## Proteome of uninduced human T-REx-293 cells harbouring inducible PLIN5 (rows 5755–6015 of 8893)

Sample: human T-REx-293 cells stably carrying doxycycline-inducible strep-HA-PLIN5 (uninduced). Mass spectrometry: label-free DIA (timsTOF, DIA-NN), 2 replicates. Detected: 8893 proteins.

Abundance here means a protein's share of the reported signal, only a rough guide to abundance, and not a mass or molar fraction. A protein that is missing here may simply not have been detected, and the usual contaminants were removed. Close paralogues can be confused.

Nuclear factor 1 C-type (NFIC): 19 ppm; Tripartite motif-containing protein 5 (TRIM5): 19 ppm; Mastermind-like protein 1 (MAML1): 19 ppm; Zinc finger and BTB domain-containing protein 21 (ZBTB21): 19 ppm; Zinc finger protein 800 (ZNF800): 19 ppm; Lysine-specific demethylase 5B (KDM5B): 19 ppm; Xylosyltransferase 2 (XYLT2): 19 ppm; Glutathione S-transferase C-terminal domain-containing protein (GSTCD): 19 ppm; Transmembrane protein 69 (TMEM69): 19 ppm; Copper-transporting ATPase 1 (ATP7A): 19 ppm; Transcription initiation factor TFIID subunit 10 (TAF10): 19 ppm.
Glucose 1,6-bisphosphate synthase (PGM2L1): 19 ppm; Proton-activated chloride channel (PACC1): 19 ppm; Short-chain dehydrogenase/reductase 3 (DHRS3): 19 ppm; Probable RNA/DNA demethylase ALKBH6 (ALKBH6): 19 ppm; Cell adhesion molecule 4 (CADM4): 19 ppm; Nucleoside diphosphate kinase 6 (NME6): 19 ppm; Transmembrane protein 168 (TMEM168): 19 ppm; Coiled-coil domain-containing protein 167 (CCDC167): 19 ppm; NF-kappa-B inhibitor-interacting Ras-like protein 1 (NKIRAS1): 19 ppm; Activating signal cointegrator 1 (TRIP4): 19 ppm; Kinetochore-associated protein NSL1 homolog (NSL1): 19 ppm.
Mitochondrial calcium uniporter regulator 1 (MCUR1): 19 ppm; Ubiquitin carboxyl-terminal hydrolase 3 (USP3): 19 ppm; Leucine-rich repeat-containing protein 20 (LRRC20): 19 ppm; Patatin-like phospholipase domain-containing protein 2 (PNPLA2): 19 ppm; Type 1 phosphatidylinositol 4,5-bisphosphate 4-phosphatase (PIP4P1): 19 ppm; Beta-1,4-galactosyltransferase 1 (B4GALT1): 19 ppm; CREB-binding protein (CREBBP): 19 ppm; IQ motif and ankyrin repeat domain-containing protein 1 (IQANK1): 19 ppm; A-kinase anchor protein 11 (AKAP11): 19 ppm; Kelch-like ECH-associated protein 1 (KEAP1): 19 ppm; Serine/threonine-protein kinase LATS1 (LATS1): 19 ppm.
Centromere protein T (CENPT): 19 ppm; R3H domain-containing protein 2 (R3HDM2): 19 ppm; Mediator of RNA polymerase II transcription subunit 12 (MED12): 19 ppm; Transcription factor E2-alpha (TCF3): 19 ppm; Zinc finger protein 330 (ZNF330): 19 ppm; Coiled-coil domain-containing protein 28B (CCDC28B): 19 ppm; Ubiquitin-conjugating enzyme E2 D1 (UBE2D1): 19 ppm; Cytochrome c oxidase assembly protein COX20, mitochondrial (COX20): 19 ppm; Mannosyl-oligosaccharide 1,2-alpha-mannosidase IB (MAN1A2): 19 ppm; Cytosolic phospholipase A2 (PLA2G4A): 19 ppm; Vesicle-associated membrane protein 5 (VAMP5): 19 ppm.
Neuron navigator 1 (NAV1): 19 ppm; Solute carrier family 53 member 1 (XPR1): 19 ppm; MAGUK p55 subfamily member 2 (MPP2): 19 ppm; Protein phosphatase Slingshot homolog 1 (SSH1): 19 ppm; Methylenetetrahydrofolate reductase (NADPH) (MTHFR): 19 ppm; Glutamate-rich protein 1 (ERICH1): 19 ppm; ADP-ribosylation factor-like protein 6 (ARL6): 19 ppm; WD repeat-containing protein 54 (WDR54): 19 ppm; E3 ubiquitin-protein ligase TRIM4 (TRIM4): 19 ppm; Volume-regulated anion channel subunit LRRC8E (LRRC8E): 19 ppm; Multiple PDZ domain protein (MPDZ): 19 ppm.
Peroxisomal membrane protein 2 (PXMP2): 19 ppm; Zinc transporter ZIP10 (SLC39A10): 19 ppm; Arf-GAP domain and FG repeat-containing protein 2 (AGFG2): 19 ppm; Microtubule cross-linking factor 2 (MTCL2): 19 ppm; Neuronal-specific septin-3 (SEPTIN3): 19 ppm; Junction-mediating and -regulatory protein (JMY): 19 ppm; OTU domain-containing protein 3 (OTUD3): 19 ppm; Little elongation complex subunit 2 (ICE2): 19 ppm; Protein tyrosine phosphatase type IVA 1 (PTP4A1): 19 ppm; Retrotransposon Gag-like protein 8C (RTL8C): 19 ppm; GTPase HRas (HRAS): 19 ppm.
Microspherule protein 1 (MCRS1): 19 ppm; Arginine-hydroxylase NDUFAF5, mitochondrial (NDUFAF5): 19 ppm; Zinc finger protein 106 (ZNF106): 19 ppm; Nicotinamide/nicotinic acid mononucleotide adenylyltransferase 1 (NMNAT1): 19 ppm; UPF0711 protein C18orf21 (C18orf21): 19 ppm; 1-phosphatidylinositol 4,5-bisphosphate phosphodiesterase beta-1 (PLCB1): 19 ppm; Cerebellar degeneration-related protein 2 (CDR2): 19 ppm; RalA-binding protein 1 (RALBP1): 19 ppm; WD repeat-containing protein 37 (WDR37): 19 ppm; Serine/threonine-protein kinase B-raf (BRAF): 19 ppm; Rho family-interacting cell polarization regulator 1 (RIPOR1): 19 ppm.
Lon protease homolog 2, peroxisomal (LONP2): 19 ppm; Decreased expression in renal and prostate cancer protein (DERPC): 19 ppm; Methionine-R-sulfoxide reductase B2, mitochondrial (MSRB2): 19 ppm; Protein FAM89A (FAM89A): 19 ppm; Zinc finger protein 507 (ZNF507): 19 ppm; WASH complex subunit 3 (WASHC3): 19 ppm; Nuclear receptor subfamily 2 group F member 6 (NR2F6): 19 ppm; Protein IMPACT (IMPACT): 19 ppm; DNA polymerase epsilon subunit 4 (POLE4): 19 ppm; Growth factor receptor-bound protein 7 (GRB7): 19 ppm; DENN domain-containing protein 4C (DENND4C): 19 ppm.
Transcriptional repressor NF-X1 (NFX1): 19 ppm; TLC domain-containing protein 4 (TLCD4): 19 ppm; Receptor expression-enhancing protein 6 (REEP6): 19 ppm; Fibromodulin (FMOD): 19 ppm; Myotubularin-related protein 10 (MTMR10): 19 ppm; Breast cancer metastasis-suppressor 1-like protein (BRMS1L): 19 ppm; Tetratricopeptide repeat protein 14 (TTC14): 19 ppm; Ethanolamine kinase 1 (ETNK1): 19 ppm; F-box/LRR-repeat protein 19 (FBXL19): 19 ppm; Osteopetrosis-associated transmembrane protein 1 (OSTM1): 19 ppm; Zinc finger protein 567 (ZNF567): 19 ppm.
Sentrin-specific protease 8 (SENP8): 19 ppm; Kinesin-like protein KIF13B (KIF13B): 19 ppm; Arylsulfatase A (ARSA): 19 ppm; Mitotic checkpoint serine/threonine-protein kinase BUB1 (BUB1): 19 ppm; Cell adhesion molecule DSCAML1 (DSCAML1): 19 ppm; MAM domain-containing protein 2 (MAMDC2): 19 ppm; Alpha-(1,6)-fucosyltransferase (FUT8): 19 ppm; G-protein coupled receptor-associated protein LMBRD2 (LMBRD2): 19 ppm; Protein FAM234A (FAM234A): 19 ppm; Ubiquitin-related modifier 1 (URM1): 19 ppm; Zinc finger protein 536 (ZNF536): 19 ppm.
Solute carrier family 41 member 3 (SLC41A3): 19 ppm; Protein unc-119 homolog A (UNC119): 19 ppm; G-protein coupled receptor-associated sorting protein 2 (GPRASP2): 19 ppm; Sideroflexin-3 (SFXN3): 19 ppm; Cyclic AMP-responsive element-binding protein 5 (CREB5): 19 ppm; F-BAR and double SH3 domains protein 2 (FCHSD2): 19 ppm; Centrosomal protein of 170 kDa protein B (CEP170B): 19 ppm; Trimethyllysine dioxygenase, mitochondrial (TMLHE): 19 ppm; Zinc finger C2HC domain-containing protein 1A (ZC2HC1A): 19 ppm; Glucosamine-6-phosphate deaminase 2 (GNPDA2): 19 ppm; HMG domain-containing protein 4 (HMGXB4): 19 ppm.
Sperm surface protein Sp17 (SPA17): 19 ppm; WD repeat-containing protein 35 (WDR35): 18 ppm; BRCA1-associated RING domain protein 1 (BARD1): 18 ppm; Lipase maturation factor 2 (LMF2): 18 ppm; DNA ligase 4 (LIG4): 18 ppm; Dyslexia-associated protein KIAA0319-like protein (KIAA0319L): 18 ppm; Transcription initiation factor TFIID subunit 1 (TAF1): 18 ppm; Rab GTPase-activating protein 1-like (RABGAP1L): 18 ppm; WD repeat domain phosphoinositide-interacting protein 2 (WIPI2): 18 ppm; EF-hand calcium-binding domain-containing protein 14 (EFCAB14): 18 ppm; Transcription initiation factor TFIID subunit 9B (TAF9B): 18 ppm.
Dymeclin (DYM): 18 ppm; Rab11 family-interacting protein 5 (RAB11FIP5): 18 ppm; DnaJ homolog subfamily C member 12 (DNAJC12): 18 ppm; Signal transducer and activator of transcription 5B (STAT5B): 18 ppm; Threonine--tRNA ligase 2, cytoplasmic (TARS3): 18 ppm; Vacuolar protein sorting-associated protein 37A (VPS37A): 18 ppm; Acyl-CoA (8-3)-desaturase (FADS1): 18 ppm; Lysine-specific demethylase 5C (KDM5C): 18 ppm; Beta-1,4-galactosyltransferase 5 (B4GALT5): 18 ppm; DENN domain-containing protein 11 (DENND11): 18 ppm; DNA excision repair protein ERCC-5 (ERCC5): 18 ppm.
TOM1-like protein 2 (TOM1L2): 18 ppm; Elongator complex protein 4 (ELP4): 18 ppm; Neuronal cell adhesion molecule (NRCAM): 18 ppm; Peroxisomal membrane protein PEX13 (PEX13): 18 ppm; Protein FAM118B (FAM118B): 18 ppm; Guanine nucleotide-binding protein G(I)/G(S)/G(T) subunit beta-2 (GNB2): 18 ppm; Integral membrane protein 2C (ITM2C): 18 ppm; WD repeat-containing protein 7 (WDR7): 18 ppm; TSC22 domain family protein 4 (TSC22D4): 18 ppm; Low-density lipoprotein receptor-related protein 2 (LRP2): 18 ppm; Leucine-rich repeat and fibronectin type III domain-containing protein 1 (LRFN1): 18 ppm.
SMC5-SMC6 complex localization factor protein 2 (SLF2): 18 ppm; Integrator complex subunit 5 (INTS5): 18 ppm; Transcriptional adapter 2-beta (TADA2B): 18 ppm; Centrosomal protein of 97 kDa (CEP97): 18 ppm; Myomegalin (PDE4DIP): 18 ppm; Voltage-dependent calcium channel beta subunit-associated regulatory protein (CBARP): 18 ppm; Cytoplasmic dynein 2 light intermediate chain 1 (DYNC2LI1): 18 ppm; Histone-lysine N-methyltransferase SUV39H2 (SUV39H2): 18 ppm; WD repeat and coiled-coil-containing protein (WDCP): 18 ppm; Fanconi anemia group A protein (FANCA): 18 ppm; Cdc42 effector protein 4 (CDC42EP4): 18 ppm.
Roquin-2 (RC3H2): 18 ppm; Histone acetyltransferase KAT2B (KAT2B): 18 ppm; Essential MCU regulator, mitochondrial (SMDT1): 18 ppm; CAAX prenyl protease 2 (RCE1): 18 ppm; UDP-N-acetylglucosamine transferase subunit ALG13 (ALG13): 18 ppm; Basal cell adhesion molecule (BCAM): 18 ppm; ATP-dependent RNA helicase DDX19B (DDX19B): 18 ppm; Transcription elongation factor A protein-like 1 (TCEAL1): 18 ppm; Homer protein homolog 1 (HOMER1): 18 ppm; Lysosomal phospholipase A and acyltransferase (PLA2G15): 18 ppm; Septin-10 (SEPTIN10): 18 ppm.
High affinity cGMP-specific 3',5'-cyclic phosphodiesterase 9A (PDE9A): 18 ppm; Ubiquitin carboxyl-terminal hydrolase BAP1 (BAP1): 18 ppm; Palmitoyltransferase ZDHHC20 (ZDHHC20): 18 ppm; Glycerophosphocholine phosphodiesterase GPCPD1 (GPCPD1): 18 ppm; Zinc finger protein 277 (ZNF277): 18 ppm; Inositol hexakisphosphate and diphosphoinositol-pentakisphosphate kinase 1 (PPIP5K1): 18 ppm; FRAS1-related extracellular matrix protein 2 (FREM2): 18 ppm; Nucleotidyltransferase MB21D2 (MB21D2): 18 ppm; Choline kinase alpha (CHKA): 18 ppm; E3 ubiquitin-protein ligase TRAF7 (TRAF7): 18 ppm; Homeobox protein Hox-A5 (HOXA5): 18 ppm.
Tetratricopeptide repeat protein 33 (TTC33): 18 ppm; Immunoglobulin superfamily member 8 (IGSF8): 18 ppm; Protein downstream neighbor of Son (DONSON): 18 ppm; Thiamine-triphosphatase (THTPA): 18 ppm; Trimethylguanosine synthase (TGS1): 18 ppm; Nuclear protein AMMECR1 (AMMECR1): 18 ppm; Transcription initiation factor TFIID subunit 5 (TAF5): 18 ppm; Protein diaphanous homolog 2 (DIAPH2): 18 ppm; Myotubularin (MTM1): 18 ppm; DNA-directed RNA polymerase III subunit RPC10 (POLR3K): 18 ppm; Poly [ADP-ribose] polymerase 2 (PARP2): 18 ppm.
Protein NDRG4 (NDRG4): 18 ppm; UDP-N-acetylglucosamine--dolichyl-phosphate N-acetylglucosaminephosphotransferase (DPAGT1): 18 ppm; Inositol hexakisphosphate kinase 1 (IP6K1): 18 ppm; TBC1 domain family member 22A (TBC1D22A): 18 ppm; Syndecan-4 (SDC4): 18 ppm; Optineurin (OPTN): 18 ppm; E3 ubiquitin-protein ligase RNF10 (RNF10): 18 ppm; Histone-lysine N-methyltransferase SETMAR (SETMAR): 18 ppm; Ubiquitin-like protein 5 (UBL5): 18 ppm; Receptor-interacting serine/threonine-protein kinase 1 (RIPK1): 18 ppm; Ras GTPase-activating-like protein IQGAP3 (IQGAP3): 18 ppm.
Transmembrane protein 41A (TMEM41A): 18 ppm; Zinc finger and BTB domain-containing protein 10 (ZBTB10): 18 ppm; Solute carrier family 25 member 32 (SLC25A32): 18 ppm; 6-phosphofructo-2-kinase/fructose-2,6-bisphosphatase 3 (PFKFB3): 18 ppm; Centrosomal protein of 72 kDa (CEP72): 18 ppm; Tuftelin (TUFT1): 18 ppm; BTB/POZ domain-containing protein KCTD1 (KCTD1): 18 ppm; Nicotinate phosphoribosyltransferase (NAPRT): 18 ppm; Chromodomain-helicase-DNA-binding protein 2 (CHD2): 18 ppm; Rabenosyn-5 (RBSN): 18 ppm; Dol-P-Man:Man(7)GlcNAc(2)-PP-Dol alpha-1,6-mannosyltransferase (ALG12): 18 ppm.
Cilia- and flagella-associated protein 97 (CFAP97): 18 ppm; Dehydrogenase/reductase SDR family member 1 (DHRS1): 18 ppm; Disabled homolog 2 (DAB2): 18 ppm; Uncharacterized protein C5orf34 (C5orf34): 18 ppm; Zinc finger protein 324A (ZNF324): 18 ppm; Mitochondrial dynamics protein MID49 (MIEF2): 18 ppm; GTPase KRas (KRAS): 18 ppm; Nuclear receptor coactivator 2 (NCOA2): 18 ppm; Battenin (CLN3): 18 ppm; Kelch repeat and BTB domain-containing protein 11 (KBTBD11): 18 ppm; Mitochondrial glutathione transporter SLC25A40 (SLC25A40): 18 ppm.
Nucleic acid dioxygenase ALKBH1 (ALKBH1): 18 ppm; Stathmin-3 (STMN3): 18 ppm; Chondroitin sulfate N-acetylgalactosaminyltransferase 2 (CSGALNACT2): 18 ppm; Uncharacterized protein C6orf47 (C6orf47): 18 ppm; MICOS complex subunit MIC13 (MICOS13): 18 ppm; Cysteine-rich protein 2-binding protein (KAT14): 18 ppm; Sterol regulatory element-binding protein 2 (SREBF2): 18 ppm; Zinc finger protein 574 (ZNF574): 18 ppm; Dehydrogenase/reductase SDR family member 4 (DHRS4): 18 ppm; Cochlin (COCH): 18 ppm; InaD-like protein (PATJ): 18 ppm.
Ubiquitin carboxyl-terminal hydrolase 32 (USP32): 18 ppm; E3 ubiquitin-protein ligase RNF5 (RNF5): 18 ppm; MAP kinase-activated protein kinase 3 (MAPKAPK3): 18 ppm; Persulfide dioxygenase ETHE1, mitochondrial (ETHE1): 18 ppm; DNA polymerase subunit gamma-2 (POLG2): 18 ppm; FAST kinase domain-containing protein 1, mitochondrial (FASTKD1): 18 ppm; Calcium-independent phospholipase A2-gamma (PNPLA8): 18 ppm; Probable ATP-dependent RNA helicase DHX35 (DHX35): 18 ppm; Protein cordon-bleu (COBL): 18 ppm; DEP domain-containing protein 1B (DEPDC1B): 18 ppm; Cdc42 effector protein 1 (CDC42EP1): 18 ppm.
Peroxisomal carnitine O-octanoyltransferase (CROT): 18 ppm; Poly(A) polymerase gamma (PAPOLG): 17 ppm; Refilin-B (RFLNB): 17 ppm; DBH-like monooxygenase protein 1 (MOXD1): 17 ppm; Isoamyl acetate-hydrolyzing esterase 1 homolog (IAH1): 17 ppm; NADH dehydrogenase [ubiquinone] 1 alpha subcomplex subunit 3 (NDUFA3): 17 ppm; Actin-related protein 5 (ACTR5): 17 ppm; Ninein-like protein (NINL): 17 ppm.